== Mgat2 (Alpha-1,6-mannosyl-glycoprotein 2-beta-N-acetylglucosaminyltransferase) in Rattus norvegicus [Q09326] ==

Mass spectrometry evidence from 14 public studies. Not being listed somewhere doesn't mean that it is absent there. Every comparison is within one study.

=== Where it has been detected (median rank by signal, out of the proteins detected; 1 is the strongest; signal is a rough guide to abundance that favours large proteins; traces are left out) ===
- submandibular gland [no. 900 of 4700 (1 study)]
- prostate [no. 980 of 3900 (1 study)]
- bone marrow mesenchymal stromal cells [no. 2500 of 7300 (1 study)]
- liver [no. 2400 of 5900 (2 studies, 2400 to 2500)]
- kidney [no. 3900 of 7600 (2 studies, 3600 to 4200)]
- atrial cardiomyocytes [no. 3000 of 4400 (1 study)]
- glomerulus [no. 3600 of 6200 (1 study)]
- kidney tubules [no. 3500 of 5900 (1 study)]
- neurointermediate lobe of pituitary [no. 4100 of 7400 (2 studies, 3700 to 4500)]
- cultured neuronal cells [no. 4200 of 6300 (1 study)]
- INS-1E cells [no. 6100 of 10000 (1 study)]

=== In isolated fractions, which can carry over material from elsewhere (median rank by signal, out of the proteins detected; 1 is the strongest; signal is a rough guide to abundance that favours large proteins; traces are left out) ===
- L6 myoblasts, membranes [no. 550 of 6200 (1 study)]

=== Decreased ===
- angiotumoroid (tumor cells plus microvascular fragments) vs microvascular fragment spheroid, in angiotumoroids of primary rat breast tumor cells co-cultured with adipose-derived microvascular fragments in low-attachment culture vs spheroids of rat adipose-derived microvascular fragments grown in low-attachment culture: 1.7-fold (n=4)
- 3 days of differentiation vs undifferentiated myoblasts, in membrane-enriched fraction of rat L6 myoblast cell line differentiated into myotubes: 2.2-fold (n=3)
- 7-day myotubes vs undifferentiated myoblasts, in membrane-enriched fraction of rat L6 myoblast cell line differentiated into myotubes: 3.5-fold (n=3)

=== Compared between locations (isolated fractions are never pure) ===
- membrane fraction vs total lysate, in Rattus norvegicus INS-1E cells: 1.7-fold higher (n=3)